## Proximity-labelled proteins near endogenous estrogen receptor alpha in human MCF7 breast cancer cells

Biotinylation by antibody recognition (BAR) is a proximity-labelling method carried out on fixed, permeabilised cells. An antibody against the target recruits an HRP-conjugated secondary antibody, which activates biotin-phenol so that nearby proteins become biotinylated and can be captured on streptavidin beads. Here the 6F11 monoclonal antibody against full-length estrogen receptor alpha (ERα) was used in parental MCF7 cells, an ER-positive breast cancer line grown with estradiol. Control samples went through the same procedure with the primary antibody omitted.

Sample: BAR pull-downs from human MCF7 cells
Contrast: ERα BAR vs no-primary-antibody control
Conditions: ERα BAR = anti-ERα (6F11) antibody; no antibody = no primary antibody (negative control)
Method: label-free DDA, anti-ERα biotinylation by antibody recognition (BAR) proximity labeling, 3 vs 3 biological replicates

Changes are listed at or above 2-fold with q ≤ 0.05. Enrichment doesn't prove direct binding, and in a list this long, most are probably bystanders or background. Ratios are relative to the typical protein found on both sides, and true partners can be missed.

Of 979 proteins compared, 273 were enriched.

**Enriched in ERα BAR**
gene_name,protein,factor,same_direction_in
FUS,RNA-binding protein FUS,120-fold,3/3
TAF15,TATA-binding protein-associated factor 2N,99-fold,3/3
HNRNPH3,Heterogeneous nuclear ribonucleoprotein H3,81-fold,3/3
EWSR1,RNA-binding protein EWS,51-fold,3/3
DDX39B,Spliceosome RNA helicase DDX39B,40-fold,3/3
ZFR,Zinc finger RNA-binding protein,25-fold,3/3
ZC3H14,Zinc finger CCCH domain-containing protein 14,24-fold,3/3
YLPM1,YLP motif-containing protein 1,23-fold,3/3
DHX15,ATP-dependent RNA helicase DHX15,22-fold,3/3
RBM10,RNA-binding protein 10,21-fold,3/3
HNRNPL,Heterogeneous nuclear ribonucleoprotein L,18-fold,3/3
HTATSF1,17S U2 SnRNP complex component HTATSF1,17-fold,3/3
IK,Protein Red,17-fold,3/3
HNRNPH2,Heterogeneous nuclear ribonucleoprotein H2,16-fold,3/3
SYNCRIP,Heterogeneous nuclear ribonucleoprotein Q,15-fold,3/3
HNRNPA3,Heterogeneous nuclear ribonucleoprotein A3,15-fold,3/3
KDM1A,Lysine-specific histone demethylase 1A,15-fold,3/3
HNRNPH1,Heterogeneous nuclear ribonucleoprotein H,14-fold,3/3
HNRNPUL1,Heterogeneous nuclear ribonucleoprotein U-like protein 1,14-fold,3/3
PRPF6,Pre-mRNA-processing factor 6,14-fold,3/3
DDX42,ATP-dependent RNA helicase DDX42,13-fold,3/3
DDX17,Probable ATP-dependent RNA helicase DDX17,13-fold,3/3
POLR2A,DNA-directed RNA polymerase II subunit RPB1,13-fold,3/3
KHDRBS1,"KH domain-containing, RNA-binding, signal transduction-associated protein 1",13-fold,3/3
HNRNPA2B1,Heterogeneous nuclear ribonucleoproteins A2/B1,12-fold,3/3
RBM33,RNA-binding protein 33,12-fold,3/3
RNF113A,E3 ubiquitin-protein ligase RNF113A,12-fold,3/3
EFTUD2,116 kDa U5 small nuclear ribonucleoprotein component,12-fold,3/3
SART1,U4/U6.U5 tri-snRNP-associated protein 1,12-fold,3/3
CDC40,Pre-mRNA-processing factor 17,12-fold,3/3
SF3B1,Splicing factor 3B subunit 1,12-fold,3/3
PABPN1,Polyadenylate-binding protein 2,12-fold,3/3
ANXA7,Annexin A7,12-fold,3/3
SSRP1,FACT complex subunit SSRP1,11-fold,3/3
SRSF9,Serine/arginine-rich splicing factor 9,11-fold,3/3
BCAS2,Pre-mRNA-splicing factor SPF27,11-fold,3/3
ILF3,Interleukin enhancer-binding factor 3,10-fold,3/3
FUBP1,Far upstream element-binding protein 1,10-fold,3/3
HNRNPUL2,Heterogeneous nuclear ribonucleoprotein U-like protein 2,10-fold,3/3
HNRNPA1,Heterogeneous nuclear ribonucleoprotein A1,10-fold,3/3
PSPC1,Paraspeckle component 1,10-fold,3/3
PLRG1,Pleiotropic regulator 1,10-fold,3/3
THRAP3,Thyroid hormone receptor-associated protein 3,9.9-fold,3/3
MDC1,Mediator of DNA damage checkpoint protein 1,9.9-fold,3/3
HNRNPK,Heterogeneous nuclear ribonucleoprotein K,9.8-fold,3/3
HNRNPDL,Heterogeneous nuclear ribonucleoprotein D-like,9.6-fold,3/3
TP53BP1,TP53-binding protein 1,9.3-fold,3/3
BCLAF1,Bcl-2-associated transcription factor 1,9.3-fold,3/3
ZNF217,Zinc finger protein 217,9.3-fold,3/3
TRIM28,Transcription intermediary factor 1-beta,9.1-fold,3/3
ADNP,Activity-dependent neuroprotector homeobox protein,9-fold,3/3
ELAVL1,ELAV-like protein 1,8.9-fold,3/3
MATR3,Matrin-3,8.8-fold,3/3
GATA3,Trans-acting T-cell-specific transcription factor GATA-3,8.7-fold,3/3
SON,Protein SON,8.6-fold,3/3
SF3A1,Splicing factor 3A subunit 1,8.4-fold,3/3
DDX39A,ATP-dependent RNA helicase DDX39A,8.4-fold,3/3
EMD,Emerin,8.4-fold,3/3
RBM4,RNA-binding protein 4,8.4-fold,3/3
POLDIP3,Polymerase delta-interacting protein 3,8.3-fold,3/3
RCC1,Regulator of chromosome condensation,8.3-fold,3/3
ZNF687,Zinc finger protein 687,8.2-fold,3/3
HNRNPD,Heterogeneous nuclear ribonucleoprotein D0,8.2-fold,3/3
SF1,Splicing factor 1,7.9-fold,3/3
HNRNPAB,Heterogeneous nuclear ribonucleoprotein A/B,7.9-fold,3/3
SF3B2,Splicing factor 3B subunit 2,7.7-fold,3/3
PHF10,PHD finger protein 10,7.6-fold,3/3
GTF3C4,General transcription factor 3C polypeptide 4,7.6-fold,3/3
HNRNPR,Heterogeneous nuclear ribonucleoprotein R,7.5-fold,3/3
HNRNPF,Heterogeneous nuclear ribonucleoprotein F,7.5-fold,3/3
NELFA,Negative elongation factor A,7.4-fold,3/3
HSPH1,Heat shock protein 105 kDa,7.4-fold,3/3
DIDO1,Death-inducer obliterator 1,7.4-fold,3/3
CDC5L,Cell division cycle 5-like protein,7.3-fold,3/3
EIF5AL1,Eukaryotic translation initiation factor 5A-1-like,7-fold,3/3
MCM3,DNA replication licensing factor MCM3,7-fold,3/3
FKBP4,Peptidyl-prolyl cis-trans isomerase FKBP4,7-fold,3/3
AKAP8L,A-kinase anchor protein 8-like,6.9-fold,3/3
NPLOC4,Nuclear protein localization protein 4 homolog,6.9-fold,3/3
CBX3,Chromobox protein homolog 3,6.9-fold,3/3
DHX38,Pre-mRNA-splicing factor ATP-dependent RNA helicase PRP16,6.7-fold,3/3
CDV3,Protein CDV3 homolog,6.7-fold,3/3
EIF4B,Eukaryotic translation initiation factor 4B,6.6-fold,3/3
SMC1A,Structural maintenance of chromosomes protein 1A,6.6-fold,3/3
SART3,"Spliceosome associated factor 3, U4/U6 recycling protein",6.4-fold,3/3
PRCC,Proline-rich protein PRCC,6.3-fold,3/3
MTA2,Metastasis-associated protein MTA2,6.2-fold,3/3
RBM14,RNA-binding protein 14,6.2-fold,3/3
HNRNPCL1,Heterogeneous nuclear ribonucleoprotein C-like 1,6.1-fold,3/3
LPP,Lipoma-preferred partner,6.1-fold,3/3
HGS,Hepatocyte growth factor-regulated tyrosine kinase substrate,6.1-fold,3/3
NFATC2,"Nuclear factor of activated T-cells, cytoplasmic 2",6-fold,3/3
RBM8A,RNA-binding protein 8A,6-fold,3/3
PPP1R8,Nuclear inhibitor of protein phosphatase 1,5.9-fold,3/3
HCFC1,Host cell factor 1,5.8-fold,3/3
DIS3,Exosome complex exonuclease RRP44,5.8-fold,3/3
AHCTF1,Protein ELYS,5.7-fold,3/3
TPR,Nucleoprotein TPR,5.6-fold,3/3
CPSF7,Cleavage and polyadenylation specificity factor subunit 7,5.6-fold,3/3
CRIP2,Cysteine-rich protein 2,5.6-fold,3/3
RTF2,Replication termination factor 2,5.6-fold,3/3
HNRNPA0,Heterogeneous nuclear ribonucleoprotein A0,5.5-fold,3/3
MBD2,Methyl-CpG-binding domain protein 2,5.5-fold,3/3
CUX1,Homeobox protein cut-like 1,5.4-fold,3/3
KHSRP,Far upstream element-binding protein 2,5.4-fold,3/3
HDAC1,Histone deacetylase 1,5.4-fold,3/3
DDX5,Probable ATP-dependent RNA helicase DDX5,5.3-fold,3/3
XRCC6,X-ray repair cross-complementing protein 6,5.2-fold,3/3
MNAT1,CDK-activating kinase assembly factor MAT1,5.2-fold,3/3
PDCD2,Programmed cell death protein 2,5.1-fold,3/3
OSBPL9,Oxysterol-binding protein-related protein 9,5.1-fold,3/3
RBBP7,Histone-binding protein RBBP7,5.1-fold,3/3
WAC,WW domain-containing adapter protein with coiled-coil,5.1-fold,3/3
TUBA4A,Tubulin alpha-4A chain,5-fold,3/3
SLTM,SAFB-like transcription modulator,5-fold,3/3
HNRNPU,Heterogeneous nuclear ribonucleoprotein U,5-fold,3/3
DDX46,Probable ATP-dependent RNA helicase DDX46,5-fold,3/3
PHPT1,14 kDa phosphohistidine phosphatase,4.9-fold,3/3
NKRF,NF-kappa-B-repressing factor,4.9-fold,3/3
PAPSS1,Bifunctional 3'-phosphoadenosine 5'-phosphosulfate synthase 1,4.8-fold,3/3
PEBP1,Phosphatidylethanolamine-binding protein 1,4.8-fold,3/3
RBM12,RNA-binding protein 12,4.8-fold,3/3
CNN2,Calponin-2,4.8-fold,3/3
LMNA,Prelamin-A/C,4.8-fold,3/3
VRK1,Serine/threonine-protein kinase VRK1,4.8-fold,3/3
RAN,GTP-binding nuclear protein Ran,4.8-fold,3/3
TRIM33,E3 ubiquitin-protein ligase TRIM33,4.7-fold,3/3
RAD21,Double-strand-break repair protein rad21 homolog,4.7-fold,3/3
NONO,Non-POU domain-containing octamer-binding protein,4.7-fold,3/3
MCM5,DNA replication licensing factor MCM5,4.7-fold,3/3
PSME3,Proteasome activator complex subunit 3,4.7-fold,3/3
NUP153,Nuclear pore complex protein Nup153,4.6-fold,3/3
ANXA11,Annexin A11,4.5-fold,3/3
MEMO1,Protein MEMO1,4.5-fold,3/3
PRKDC,DNA-dependent protein kinase catalytic subunit,4.5-fold,3/3
TOP2B,DNA topoisomerase 2-beta,4.5-fold,3/3
SFPQ,"Splicing factor, proline- and glutamine-rich",4.5-fold,3/3
HNRNPC,Heterogeneous nuclear ribonucleoproteins C1/C2,4.4-fold,3/3
SUPT6H,Transcription elongation factor SPT6,4.3-fold,3/3
RNF40,E3 ubiquitin-protein ligase BRE1B,4.3-fold,3/3
SUGP2,SURP and G-patch domain-containing protein 2,4.2-fold,3/3
CCDC6,Coiled-coil domain-containing protein 6,4.2-fold,3/3
TCEA1,Transcription elongation factor A protein 1,4.2-fold,3/3
ZNF326,DBIRD complex subunit ZNF326,4.2-fold,3/3
TRIM25,E3 ubiquitin/ISG15 ligase TRIM25,4.1-fold,3/3
PPM1G,Protein phosphatase 1G,4-fold,3/3
STX16,Syntaxin-16,4-fold,3/3
WDR18,WD repeat-containing protein 18,4-fold,3/3
PRPF19,Pre-mRNA-processing factor 19,4-fold,3/3
GATAD2B,Transcriptional repressor p66-beta,4-fold,3/3
DDX1,ATP-dependent RNA helicase DDX1,4-fold,3/3
FTSJ3,pre-rRNA 2'-O-ribose RNA methyltransferase FTSJ3,4-fold,3/3
EIF4A3,Eukaryotic initiation factor 4A-III,3.9-fold,3/3
SMU1,WD40 repeat-containing protein SMU1,3.9-fold,3/3
LGALS3,Galectin-3,3.8-fold,3/3
DHX9,ATP-dependent RNA helicase A,3.8-fold,3/3
RALY,RNA-binding protein Raly,3.8-fold,3/3
TOMM34,Mitochondrial import receptor subunit TOM34,3.7-fold,3/3
NOP2,28S rRNA (cytosine(4447)-C(5))-methyltransferase,3.7-fold,3/3
GMPS,GMP synthase [glutamine-hydrolyzing],3.7-fold,3/3
MEPCE,7SK snRNA methylphosphate capping enzyme,3.7-fold,3/3
SEH1L,Nucleoporin SEH1,3.6-fold,3/3
SQSTM1,Sequestosome-1,3.6-fold,3/3
DNAJC8,DnaJ homolog subfamily C member 8,3.5-fold,3/3
GTF2I,General transcription factor II-I,3.5-fold,3/3
NUDT21,Cleavage and polyadenylation specificity factor subunit 5,3.5-fold,3/3
AHCY,Adenosylhomocysteinase,3.5-fold,3/3
TES,Testin,3.4-fold,3/3
COMT,Catechol O-methyltransferase,3.4-fold,3/3
PSMC2,26S proteasome regulatory subunit 7,3.4-fold,3/3
SNRPE,Small nuclear ribonucleoprotein E,3.4-fold,3/3
GATAD2A,Transcriptional repressor p66-alpha,3.3-fold,3/3
G3BP1,Ras GTPase-activating protein-binding protein 1,3.3-fold,3/3
SIN3A,Paired amphipathic helix protein Sin3a,3.3-fold,3/3
XRN2,5'-3' exoribonuclease 2,3.3-fold,3/3
VCP,Transitional endoplasmic reticulum ATPase,3.3-fold,3/3
MSI2,RNA-binding protein Musashi homolog 2,3.2-fold,3/3
SAFB,Scaffold attachment factor B1,3.2-fold,3/3
GCLC,Glutamate--cysteine ligase catalytic subunit,3.2-fold,3/3
CHD4,Chromodomain-helicase-DNA-binding protein 4,3.2-fold,3/3
USP5,Ubiquitin carboxyl-terminal hydrolase 5,3.1-fold,3/3
U2AF2,Splicing factor U2AF 65 kDa subunit,3.1-fold,3/3
BAG5,BAG family molecular chaperone regulator 5,3-fold,3/3
SRSF1,Serine/arginine-rich splicing factor 1,3-fold,3/3
MCM2,DNA replication licensing factor MCM2,3-fold,3/3
NCOR2,Nuclear receptor corepressor 2,3-fold,3/3
ZC3H4,Zinc finger CCCH domain-containing protein 4,2.9-fold,3/3
AIP,AH receptor-interacting protein,2.9-fold,3/3
SORD,Sorbitol dehydrogenase,2.9-fold,3/3
JPT2,Jupiter microtubule associated homolog 2,2.9-fold,3/3
PDLIM1,PDZ and LIM domain protein 1,2.9-fold,3/3
MCM6,DNA replication licensing factor MCM6,2.9-fold,3/3
SMARCA4,SWI/SNF-related matrix-associated actin-dependent regulator of chromatin subfamily A member 4,2.9-fold,3/3
SMARCA5,SWI/SNF-related matrix-associated actin-dependent regulator of chromatin subfamily A member 5,2.8-fold,3/3
CCT5,T-complex protein 1 subunit epsilon,2.8-fold,3/3
TRIP6,Thyroid receptor-interacting protein 6,2.8-fold,3/3
WARS1,"Tryptophan--tRNA ligase, cytoplasmic",2.7-fold,3/3
CDC73,Parafibromin,2.7-fold,3/3
NTMT1,N-terminal Xaa-Pro-Lys N-methyltransferase 1,2.7-fold,3/3
FEN1,Flap endonuclease 1,2.7-fold,3/3
XRCC5,X-ray repair cross-complementing protein 5,2.6-fold,3/3
UBTF,Nucleolar transcription factor 1,2.5-fold,3/3
ARID1A,AT-rich interactive domain-containing protein 1A,2.5-fold,3/3
PRPF4,U4/U6 small nuclear ribonucleoprotein Prp4,2.5-fold,3/3
RCC2,Protein RCC2,2.5-fold,3/3
GRHL2,Grainyhead-like protein 2 homolog,2.5-fold,3/3
SUPT16H,FACT complex subunit SPT16,2.5-fold,3/3
LRRC47,Leucine-rich repeat-containing protein 47,2.4-fold,3/3
PGAM1,Phosphoglycerate mutase 1,2.4-fold,3/3
SMC3,Structural maintenance of chromosomes protein 3,2.4-fold,3/3
PDIA6,Protein disulfide-isomerase A6,2.4-fold,3/3
GTPBP4,GTP-binding protein 4,2.4-fold,3/3
TMPO,"Lamina-associated polypeptide 2, isoform alpha",2.4-fold,3/3
NANS,N-acetylneuraminate-9-phosphate synthase,2.4-fold,3/3
TKT,Transketolase,2.4-fold,3/3
ZYX,Zyxin,2.4-fold,3/3
CFL1,Cofilin-1,2.4-fold,3/3
PCYT1A,Choline-phosphate cytidylyltransferase A,2.4-fold,3/3
FBL,rRNA 2'-O-methyltransferase fibrillarin,2.3-fold,3/3
SNRNP200,U5 small nuclear ribonucleoprotein 200 kDa helicase,2.3-fold,3/3
RUVBL1,RuvB-like 1,2.3-fold,3/3
HNRNPM,Heterogeneous nuclear ribonucleoprotein M,2.2-fold,3/3
HDGF,Hepatoma-derived growth factor,2.2-fold,3/3
CCT2,T-complex protein 1 subunit beta,2.2-fold,3/3
NOB1,RNA-binding protein NOB1,2.2-fold,3/3
DDX27,Probable ATP-dependent RNA helicase DDX27,2.2-fold,3/3
BAG3,BAG family molecular chaperone regulator 3,2.1-fold,3/3
STARD10,START domain-containing protein 10,2.1-fold,3/3
MAP4,Microtubule-associated protein 4,2-fold,3/3

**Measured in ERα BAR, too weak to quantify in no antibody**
symbol,protein_name,replicates_detected
SUPT5H,Transcription elongation factor SPT5,3/3
RBM17,Splicing factor 45,3/3
RFX1,MHC class II regulatory factor RFX1,3/3
RAI1,Retinoic acid-induced protein 1,3/3
FAM98B,Protein FAM98B,3/3
NOSIP,Nitric oxide synthase-interacting protein,3/3
NCOA5,Nuclear receptor coactivator 5,3/3
CBLL1,E3 ubiquitin-protein ligase Hakai,3/3
CBX1,Chromobox protein homolog 1,3/3
CPSF6,Cleavage and polyadenylation specificity factor subunit 6,3/3
QKI,KH domain-containing RNA-binding protein QKI,3/3
GTF3C5,General transcription factor 3C polypeptide 5,3/3
MBNL1,Muscleblind-like protein 1,3/3
ARID1B,AT-rich interactive domain-containing protein 1B,3/3
ERH,Enhancer of rudimentary homolog,3/3
YY1,Transcriptional repressor protein YY1,3/3
LSM3,U6 snRNA-associated Sm-like protein LSm3,3/3
DAZAP1,DAZ-associated protein 1,3/3
PCMT1,Protein-L-isoaspartate(D-aspartate) O-methyltransferase,3/3
LUC7L,Putative RNA-binding protein Luc7-like 1,3/3
CAPRIN1,Caprin-1,3/3
ATF1,Cyclic AMP-dependent transcription factor ATF-1,3/3
SAE1,SUMO-activating enzyme subunit 1,3/3
PCBP2,Poly(rC)-binding protein 2,3/3
EEF1B2,Elongation factor 1-beta,3/3
PDLIM5,PDZ and LIM domain protein 5,3/3
FOXA1,Hepatocyte nuclear factor 3-alpha,3/3
PHF14,PHD finger protein 14,3/3
HLTF,Helicase-like transcription factor,3/3
CIRBP,Cold-inducible RNA-binding protein,3/3
ELOB,Elongin-B,3/3
GTF2F1,General transcription factor IIF subunit 1,3/3
BRD2,Bromodomain-containing protein 2,3/3
KMT2C,Histone-lysine N-methyltransferase 2C,3/3
WAPL,Wings apart-like protein homolog,3/3
PSMD10,26S proteasome non-ATPase regulatory subunit 10,3/3
RAVER1,Ribonucleoprotein PTB-binding 1,3/3
UPF1,Regulator of nonsense transcripts 1,3/3
ANXA5,Annexin A5,3/3
MOCS3,Adenylyltransferase and sulfurtransferase MOCS3,3/3
HNRNPLL,Heterogeneous nuclear ribonucleoprotein L-like,3/3
RBBP6,E3 ubiquitin-protein ligase RBBP6,3/3
YJU2,Splicing factor YJU2,3/3
SLU7,Pre-mRNA-splicing factor SLU7,3/3

The FET family proteins FUS, TAF15 and EWSR1 sit at the top, alongside many hnRNPs and spliceosome components. Known ERα coregulators are also enriched, among them GATA3, the demethylase KDM1A, the helicase DDX17 and NCOA5. Because the control received no primary antibody and yields little biotinylation, these enrichments mix specific proximity with general differences in labelling, and they do not show direct binding.